== Proteome of rat nucleus accumbens and medial prefrontal cortex after cocaine self-administration (1 to 367 of 3311) ==

Sprague-Dawley rats self-administered cocaine and were then injected with either saline (PBS) or granulocyte-colony stimulating factor (G-CSF) during extinction or abstinence. G-CSF is a cytokine best known for mobilizing neutrophils from bone marrow, but it also acts in the brain and alters dopamine signalling and behavioural responses to cocaine. The nucleus accumbens and medial prefrontal cortex, two limbic regions involved in reward and drug seeking, were dissected and their proteins measured by label-free data-independent acquisition mass spectrometry. This page pools both regions and both treatments.

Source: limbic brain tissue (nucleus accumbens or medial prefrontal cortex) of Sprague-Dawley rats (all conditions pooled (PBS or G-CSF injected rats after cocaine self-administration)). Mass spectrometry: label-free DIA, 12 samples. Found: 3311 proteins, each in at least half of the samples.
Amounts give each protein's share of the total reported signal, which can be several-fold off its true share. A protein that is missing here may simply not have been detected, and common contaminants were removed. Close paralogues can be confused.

Gene name	Accession	Amount (ppm)
Atp5f1b	P10719	17000
Actb	P60711	16000
Atp5f1a	P15999	15000
Cltc	F1M779	14000
Dpysl2	P47942	13000
Mbp	P02688	13000
Mdh2	P04636	12000
Ckb	P07335	11000
Stxbp1	P61765	11000
Plp1	P60203	11000
Aldoa	P05065	10000
Tuba4a	Q5XIF6	9300
Gapdh	P04797	9000
Camk2a	P11275	8500
Hspa8	P63018	8400
Dnm1	P21575	7800
Atp1a3	P06687	7800
Mdh1	O88989	7400
Ppia	P10111	7300
Atp1a1	P06685	7200
Atp1b1	P07340	6900
Aco2	Q9ER34	6800
Gnao1	P59215	6600
Eno1	P04764	6600
Sptbn1	A0A0G2K8W9	6600
Nsf	Q9QUL6	6500
Ywhaz	P63102	6100
Atp6v1a	D4A133	6100
Syn1	P09951	6000
H4c2	P62804	5800
Syn2	Q63537	5200
Pgam1	P25113	5200
Slc25a4	Q6P9Y4	4900
Got2	P00507	4900
Cnp	P13233	4900
Atp6v1b2	P62815	4800
Uchl1	Q00981	4800
Tpi1	P48500	4700
Gdi1	P50398	4600
Dync1h1	M0R9X8	4500
Got1	P13221	4500
Cntn1	Q63198	4400
Cs	G3V936	4300
Glul	P09606	4200
Ldha	P04642	4200
Tubb3	Q4QRB4	4200
Glud1	P10860	4100
Vdac1	Q9Z2L0	4100
Eno2	P07323	4100
Ldhb	P42123	4000
Atp6v0a1	Q2I6B2	3800
Pkm	P11980	3500
Hspd1	P63039	3400
Syt1	P21707	3400
Ywhae	P62260	3400
Actbl2	D3ZRN3	3400
Gpi	Q6P6V0	3300
Snap25	P60881	3300
Sptbn2	Q9QWN8	3300
Pebp1	P31044	3300
D4A5G8	D4A5G8	3200
Map1b	P15205	3100
Calm1	P0DP29	3100
Aldoc	P09117	3000
Atp1a2	P06686	3000
Gfap	P47819	3000
Hbb	P02091	2900
Atp5po	Q06647	2900
Map1a	A0A0G2K5C6	2900
Hsp90aa1	P82995	2800
Mif	P30904	2800
Gna13	Q6Q7Y5	2800
Ckmt1	Q5BJT9	2700
Alb	P02770	2600
Pdhb	P49432	2600
Ndufs1	Q66HF1	2600
Septin7	Q9WVC0	2500
Ap2a1	D3ZUY8	2500
Crmp1	Q62950	2400
Dlat	P08461	2400
Ppp2r1a	Q5XI34	2400
Vcp	P46462	2300
Gnb1	P54311	2300
Slc25a3	G3V741	2300
Uqcrc2	P32551	2300
Tubb4b	G3V7C6	2300
Prdx5	Q9R063	2300
Atp6v1e1	G3V7L8	2200
Cse1l	D3ZPR0	2200
Pgk1	P16617	2200
Tppp	D3ZQL7	2200
Rab3a	P63012	2200
Pygb	G3V6Y6	2200
Coq6	Q68FU7	2200
Tubb4a	B4F7C2	2100
Ap2b1	P62944	2100
Ap2m1	P84092	2100
Slc25a5	Q09073	2100
Tnr	A0A096MJE6	2100
Pfkp	P47860	2000
Gda	Q9JKB7	2000
Pacsin1	Q9Z0W5	2000
Dpysl3	Q62952	1900
Ywhag	P61983	1900
Syp	P07825	1900
Hsp90ab1	P34058	1900
Fscn1	P85845	1900
Idh3a	Q99NA5	1800
Cox5a	P11240	1800
Plec	F7F9U6	1800
Stx1b	P61265	1800
Vsnl1	P62762	1800
Atp6v0d1	Q5M7T6	1800
Synj1	Q62910	1800
Uba1	Q5U300	1800
Slc25a11	G3V6H5	1800
Hnrnpa2b1	A7VJC2	1700
Nefl	P19527	1700
Tuba1a	P68370	1700
Uqcrc1	Q68FY0	1700
Tubb5	P69897	1700
Atp5pd	P31399	1700
Atp5f1c	P35435	1700
Ywhah	P68511	1700
Cfl1	P45592	1700
Ncdn	O35095	1700
Map6	Q63560	1700
Cox6b1	D3ZD09	1600
Hk1	P05708	1600
Hdhd2	Q6QI86	1600
Vdac2	P81155	1600
Slc1a2	P31596	1600
Prdx2	A0A0G2JSH9	1600
Atp2a2	P11507	1500
Mt-co2	P00406	1500
Cycs	P62898	1500
Pfn1	P62963	1500
Arf3	P61206	1500
Dnm1l	O35303	1500
Slc25a12	F1LX07	1500
Gls	P13264	1400
Eef2	P05197	1400
Tkt	P50137	1400
Slc1a3	P24942	1400
Tubb2a	P85108	1400
Hnrnpk	P61980	1300
Napb	P85969	1300
Abat	P50554	1300
Tagln3	P37805	1300
Acot7	Q64559	1300
Pfkm	A0A0G2KBC7	1300
Cox4i1	P10888	1300
Tubb6	Q4QQV0	1300
Hspa5	P06761	1300
Ppp3ca	P63329	1300
Camkv	Q63092	1300
Hspe1	P26772	1300
Gnb2	P54313	1200
Cyc1	D3ZFQ8	1200
Dpysl5	Q9JHU0	1200
Bcan	G3V8G4	1200
Syngap1	Q9QUH6	1200
Usp5	D3ZVQ0	1200
Crym	Q9QYU4	1200
Rac1	Q6RUV5	1200
Pdia3	P11598	1200
Sncb	Q63754	1200
Cox5b	P12075	1200
Hspa9	P48721	1200
Cct3	Q6P502	1200
Atp5pb	P19511	1200
Hspa12a	D3ZC55	1200
Eef1a1	P62630	1100
LOC103694855	Q62669	1100
Phb2	Q5XIH7	1100
Uqcrfs1	P20788	1100
Wdr1	Q5RKI0	1100
Dlg4	P31016	1100
Amph	O08838	1100
Dmxl2	F1M3W5	1100
Idh3B	Q68FX0	1100
Park7	O88767	1100
Npepps	F1M9V7	1100
Camk2b	P08413	1100
Cand1	P97536	1100
Ak1	P39069	1100
Atp2b4	Q64542	1100
Sdha	Q920L2	1100
Tufm	P85834	1100
Ywhaq	P68255	1100
Sh3gl2	O35179	1000
Stx1a	P32851	1000
Phf24	D3ZB78	1000
Dld	Q6P6R2	1000
Lsamp	Q62813	1000
Bsn	G3V984	1000
Gdi2	P50399	1000
Sucla2	F1LM47	1000
Actn1	Q6T487	1000
Ppp3r1	P63100	1000
Prdx6	O35244	1000
Atp2b1	P11505	1000
Myo5a	A0A0G2K4Y7	1000
Nptn	P97546	1000
Pafah1b2	O35264	1000
Snca	P37377	990
Trap1	Q5XHZ0	990
Rtn1	Q64548	990
Slc25a22	A0A0G2K5L2	970
Hist2h2ab	D3ZWE0	970
Hsph1	Q66HA8	970
Vdac3	Q9R1Z0	970
Rps27a	P62982	960
Hspa1a	P0DMW0	950
Myh10	G3V9Y1	950
Ndufv1	Q5XIH3	950
Immt	A0A0G2JVH4	950
Slc3a2	Q794F9	940
Atp6v1h	A0A0G2K9J2	940
Hspa4	O88600	940
Ndufa9	Q5BK63	940
Arhgdia	Q5XI73	930
Nefm	P12839	930
Phb1	P67779	930
Bin1	O08839	920
Dpysl4	Q62951	920
Aldh5a1	G3V945	920
Atp5mf	D3ZAF6	920
Ogdh	Q5XI78	900
Ube2n	Q9EQX9	900
Ndufv2	P19234	900
Prdx1	Q63716	890
Tcp1	P28480	880
Cct4	Q7TPB1	870
Akr1a1	P51635	870
Gpm6a	Q812E9	860
Slc12a5	Q63633	860
Asrgl1	Q8VI04	860
Plcb1	P10687	850
Rab11b	O35509	840
Camk2d	P15791	840
Fasn	P12785	840
Eno3	P15429	840
Cct8	D4ACB8	830
Cap2	P52481	820
Idh3g	Q5XIJ3	820
Icam5	D4A435	820
Rab33b	F1LW77	820
Atp6v1c1	Q5FVI6	810
Pfn2	Q9EPC6	810
Ndufa13	D3ZE15	810
Rab7a	P09527	800
Cct2	Q5XIM9	800
Rab15	P35289	790
Aak1	F1LRI7	790
Gstm1	P04905	790
Hsp90b1	Q66HD0	790
Mapk1	P63086	790
Sv2a	Q02563	780
Ndufs3	D3ZG43	780
Dbn1	Q07266	780
Baiap2	Q6GMN2	780
Epb41l1	Q9WTP0	770
Cadm2	Q1WIM2	760
Gap43	P07936	760
Acat1	P17764	760
Atp4a	P09626	760
Fkbp1a	Q62658	750
Opa1	Q2TA68	750
Suclg1	P13086	750
Prkcg	P63319	740
Hspa4l	F7F2F3	730
Sfn	G3V9A3	730
Ndufa4	B2RZD6	730
Arpc4	B2RZ72	730
Syngr1	Q62876	720
Pc	P52873	710
Gstm7	P08009	710
Stmn1	P13668	700
Thy1	P01830	700
Dlst	Q01205	700
Vps35	G3V8A5	700
Ndufb10	D4A0T0	700
Hnrnpu	Q6IMY8	700
Prdx3	Q9Z0V6	690
Cap1	Q08163	690
Coro1a	Q91ZN1	690
Septin3	Q9WU34	680
Stip1	O35814	680
Igsf8	A0A140TAA1	680
Ran	P62828	680
Sirpa	P97710	680
Ctnnd1	D3ZZZ9	680
Ndufs2	Q641Y2	680
Pura	F1LPS8	680
Nckap1	P55161	680
Dclk1	A0A1W2Q6Q2	670
Eef1a2	P62632	670
Acly	A0A0G2K5E7	670
Sod1	P07632	670
Add2	F8WFS9	670
Ndrg2	Q8VBU2	660
Arpc1a	Q99PD4	660
Wdr7	Q9ERH3	660
Cct5	Q68FQ0	660
Mog	Q63345	650
Oxct1	B2GV06	650
Cyfip2	A0A0G2JT63	650
Ywhab	P35213	650
Slc8a2	P48768	640
Pgm1	Q499Q4	640
Tomm70	Q75Q39	640
Me3	A0A0G2K4C6	640
Mag	G3V9B3	630
Cct7	D4AC23	630
Prkcb	A0A0G2K5Q0	630
Prkar2b	P12369	630
Psat1	A0A0G2K931	630
Omg	F7EYB9	630
Gstp1	P04906	620
Ly6h	A0A096MJ90	620
Ndufa10	Q561S0	620
Rps3	P62909	610
Ca2	P27139	610
Hprt1	P27605	610
Matr3	A0A0G2JSR7	610
Dnajc6	A0A0G2JY26	610
Phgdh	O08651	610
Capza2	Q3T1K5	610
Dctn2	Q6AYH5	610
Napg	A0A0G2K350	600
Synpo	Q9Z327	600
Hsd17b10	O70351	600
Maoa	G3V9Z3	600
Sirt2	Q5RJQ4	600
Napa	P54921	600
Ahcy	P10760	590
Actr2	Q5M7U6	590
Pygm	G3V8V3	590
Sod2	P07895	590
Pcmt1	P22062	590
Sh3glb2	Q5PPJ9	580
Atp5me	P29419	580
Homer1	Q9Z214	570
Opcml	P32736	570
Septin4	A0A096MJN4	560
Gng2	M0RBJ0	560
Hpcal4	P35332	560
Cacna2d1	D3ZKP9	560
Arpc2	P85970	550
Clta	P08081	550
Mapre3	Q5XIT1	550
Pnp	P85973	550
Ncam2	A0A0G2K7P9	550
Tmsb4x	P62329	550
Pea15	Q5U318	550
P56571	P56571	540
Nipsnap1	G3V728	540
Calr	P18418	540
Pde2a	Q01062	540
Ckm	P00564	540
Anxa6	Q6IMZ3	540
Ctsd	Q6P6T6	530
Rab35	Q5U316	530
Nefh	F1LRZ7	530
Hapln1	P03994	530
Sdhb	P21913	520

Energy metabolism dominates the top of the list, led by mitochondrial ATP synthase subunits, together with Na+/K+-ATPase pumps that maintain neuronal membrane potential. Synaptic vesicle machinery (Stxbp1, Dnm1, Nsf, synapsins 1 and 2) and neuron-specific markers such as Camk2a, Eno2, Tubb3 and Uchl1 rank highly alongside the myelin proteins Mbp, Plp1 and Cnp. Because two regions and two treatment groups are pooled, the ranking describes limbic brain tissue in general rather than either region alone.